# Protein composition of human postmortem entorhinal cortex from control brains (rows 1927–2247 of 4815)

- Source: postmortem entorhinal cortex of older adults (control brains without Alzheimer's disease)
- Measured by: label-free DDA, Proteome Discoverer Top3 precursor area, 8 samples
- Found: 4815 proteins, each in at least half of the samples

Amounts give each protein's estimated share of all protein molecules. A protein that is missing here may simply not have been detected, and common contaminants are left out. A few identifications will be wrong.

rank	gene	amount (ppm)
1927	HECTD4	47
1928	PSMA6	47
1929	BPNT1	47
1930	NUDT21	47
1931	PITPNM3	47
1932	MARK1	47
1933	GRM2	46
1934	RPS26	46
1935	AIP	46
1936	TOMM22	46
1937	VPS28	46
1938	PRKAR1B	46
1939	SUGP2	46
1940	DGLUCY	46
1941	PITRM1	46
1942	EIF3J	46
1943	VTI1A	46
1944	DMWD	46
1945	VWA5A	46
1946	RUNDC3A	46
1947	HPCAL1	46
1948	ADCY1	46
1949	SPG7	46
1950	VPS11	46
1951	RRAS2	46
1952	ATP1B3	46
1953	PTGFRN	46
1954	TACO1	46
1955	DLGAP2	46
1956	AARSD1	45
1957	PTEN	45
1958	STMN4	45
1959	WIPF2	45
1960	ACYP1	45
1961	DUT	45
1962	SLC25A23	45
1963	KARS1	45
1964	PACSIN2	45
1965	ACSBG1	45
1966	RPL27A	45
1967	RFTN1	45
1968	COPG1	45
1969	ARHGEF37	45
1970	ELMO2	45
1971	TNPO2	44
1972	CAMSAP2	44
1973	GUCY1A1	44
1974	VCPIP1	44
1975	TIMM29	44
1976	APPL2	44
1977	STXBP6	44
1978	HNRNPD	44
1979	HTRA2	44
1980	CLSTN1	44
1981	ITGB4	44
1982	RPL35	44
1983	KCNMA1	44
1984	SMAP	44
1985	PPP1R9A	44
1986	NID2	44
1987	MFSD4A	44
1988	SNRNP70	44
1989	RPL36A	44
1990	CRBN	43
1991	BCKDK	43
1992	SYNM	43
1993	RGS12	43
1994	GDE1	43
1995	SRSF10	43
1996	PPP2R5B	43
1997	DARS2	43
1998	SPECC1	43
1999	CACNB4	43
2000	HECW2	43
2001	NOP56	43
2002	NAA15	43
2003	EIF3E	43
2004	SAFB	43
2005	U2AF1	43
2006	STX4	43
2007	THEM6	43
2008	FIBP	43
2009	NAPRT	43
2010	U2AF2	43
2011	SOD3	43
2012	FLNC	43
2013	COX20	43
2014	PRPSAP1	43
2015	NME3	43
2016	THRAP3	43
2017	QNG1	43
2018	RBSN	43
2019	ATL2	43
2020	TMEM160	43
2021	SMARCC2	42
2022	ACTBL2	42
2023	SLC17A6	42
2024	PIK3C3	42
2025	ERLEC1	42
2026	UTRN	42
2027	EEF1D	42
2028	NPLOC4	42
2029	IGLON5	42
2030	ECI2	42
2031	CACNG8	42
2032	NDUFV3	42
2033	CLCN6	42
2034	IQGAP1	42
2035	MROH1	42
2036	PDE1C	42
2037	SLC16A2	42
2038	BCAM	42
2039	MRI1	42
2040	HIBCH	42
2041	WIPF3	42
2042	TIAM2	42
2043	PCDH7	42
2044	H2AJ	42
2045	FAM131B	42
2046	SBDS	42
2047	ITPK1	42
2048	DGKB	42
2049	WDR26	42
2050	SNRPD1	41
2051	MYCBP2	41
2052	CUL1	41
2053	PLPP1	41
2054	SH2D5	41
2055	RPLP0	41
2056	PPP1R11	41
2057	NLN	41
2058	MCF2L	41
2059	ARHGAP23	41
2060	F8A1	41
2061	FAM210A	41
2062	TFRC	41
2063	TRIM9	41
2064	SEC62	41
2065	SRPK2	41
2066	H1-4	41
2067	CCDC47	41
2068	PSMA2	41
2069	TSC22D2	41
2070	FXR1	41
2071	KIAA1549L	41
2072	IBA57	41
2073	SCD5	41
2074	SPR	41
2075	VPS33B	41
2076	CORO7	41
2077	CACNA1B	41
2078	MARK3	41
2079	CLPTM1	41
2080	GPR37	40
2081	PSMD5	40
2082	TNKS1BP1	40
2083	FN1	40
2084	ASAP1	40
2085	MIEF1	40
2086	OTUD6B	40
2087	NENF	40
2088	EIF2AK2	40
2089	FKBP3	40
2090	SLC24A2	40
2091	KATNB1	40
2092	GSTZ1	40
2093	PPP1R12C	40
2094	GFUS	40
2095	CAPRIN1	40
2096	TMOD1	40
2097	CCK	40
2098	RNASE1	40
2099	RBMXL1	40
2100	FHIT	40
2101	KPNA3	40
2102	EIF5	40
2103	KCTD8	40
2104	BCLAF1	40
2105	NAXE	40
2106	DDX19B	40
2107	PPP1R21	40
2108	SEPTIN8	39
2109	MAP2K2	39
2110	VTI1B	39
2111	GCA	39
2112	TTC9B	39
2113	TCEAL3	39
2114	CBS	39
2115	GTF2I	39
2116	TRAPPC3	39
2117	DAB2IP	39
2118	SHC3	39
2119	GPSM1	39
2120	FGF1	39
2121	DDX1	39
2122	DIABLO	39
2123	FAM171A1	39
2124	PMM1	39
2125	PTGR3	39
2126	REPS2	39
2127	COPE	39
2128	PLEKHA6	39
2129	MRTFB	39
2130	ALDH3A2	39
2131	SYT5	39
2132	SHPK	39
2133	ACSF3	39
2134	BBOX1	39
2135	STIM1	39
2136	ACSS3	39
2137	STXBP3	39
2138	HMGN3	39
2139	EIPR1	39
2140	MTMR9	38
2141	SCRN2	38
2142	TMEM43	38
2143	SORT1	38
2144	CLINT1	38
2145	CAPZB	38
2146	VPS16	38
2147	CDC42EP1	38
2148	AIMP1	38
2149	HPCA	38
2150	ATXN2L	38
2151	LMNB1	38
2152	TMLHE	38
2153	BTBD8	38
2154	GYG1	38
2155	C11orf54	38
2156	MTM1	38
2157	FBL	38
2158	TAGLN	38
2159	YARS2	38
2160	ABRAXAS2	38
2161	APOD	38
2162	HSDL2	38
2163	RTN4RL2	38
2164	MICU1	38
2165	NUDT5	38
2166	NPM1	38
2167	PITPNM1	38
2168	INPP5A	38
2169	PAIP1	38
2170	TIPRL	38
2171	ANXA3	38
2172	PLA2G6	38
2173	CALU	38
2174	REEP1	37
2175	NDRG3	37
2176	CACNA2D2	37
2177	EHD2	37
2178	NSFL1C	37
2179	SDCBP	37
2180	OSTF1	37
2181	PTPN9	37
2182	PELO	37
2183	HDGFL2	37
2184	CAMLG	37
2185	SNRPA1	37
2186	ATG9A	37
2187	DPYSL3	37
2188	PRXL2B	37
2189	GNPDA2	37
2190	KATNAL1	37
2191	PPP2R5C	37
2192	CD99L2	37
2193	SNRNP200	37
2194	EXOC1	37
2195	GABRA3	37
2196	GANAB	37
2197	CNOT1	37
2198	NRBP2	37
2199	LSM3	37
2200	CDC42BPA	37
2201	SMS	37
2202	SLC2A13	37
2203	KTN1	37
2204	DOC2A	36
2205	GALE	36
2206	COL6A2	36
2207	BRSK2	36
2208	SPATA2	36
2209	SYNJ2BP	36
2210	RGS7BP	36
2211	MADD	36
2212	SRRT	36
2213	RAE1	36
2214	ABHD14B	36
2215	STT3B	36
2216	CD44	36
2217	GIPC1	36
2218	TFG	36
2219	LRRFIP1	36
2220	RALGAPB	36
2221	HDGFL3	36
2222	UBQLN2	36
2223	MOB4	36
2224	CHGB	36
2225	MPRIP	36
2226	TTR	36
2227	DGKZ	36
2228	PSMD9	36
2229	MYL6B	36
2230	CPNE4	36
2231	SRSF9	36
2232	KIF21B	36
2233	USP15	36
2234	CTPS1	36
2235	MYO1C	35
2236	TSC1	35
2237	CCDC136	35
2238	CARHSP1	35
2239	EGFR	35
2240	DPP7	35
2241	AK2	35
2242	RANGAP1	35
2243	TFE3	35
2244	UFL1	35
2245	ENTPD2	35
2246	PSPH	35
2247	STRIP1	35